yciE (conserved hypothetical protein), Salmonella enterica [FQ312003.1_prot_CBW17756.1_1661]

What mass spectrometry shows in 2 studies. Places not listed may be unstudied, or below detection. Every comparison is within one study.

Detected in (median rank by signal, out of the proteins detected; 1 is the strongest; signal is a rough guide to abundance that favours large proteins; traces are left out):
cultured cells — rank 470 of 1600 (2 studies, 220 to 730)

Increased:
1 mM indole vs mock, in Salmonella enterica serovar Typhimurium SL1344 cultures grown in LB 0.3 M NaCl for 4 h: 1.7x (n=4)
1 mM 1-methylindole vs mock, in Salmonella enterica serovar Typhimurium SL1344 cultures grown in LB 0.3 M NaCl for 4 h: 1.3x (n=4)
0.25 mM 3-methylindole vs mock, in Salmonella enterica serovar Typhimurium SL1344 cultures grown in LB 0.3 M NaCl for 4 h: 1.6x (n=4)
1 mM 3-methylindole vs mock, in Salmonella enterica serovar Typhimurium SL1344 cultures grown in LB 0.3 M NaCl for 4 h: 1.8x (n=4); this study has 3 more such comparisons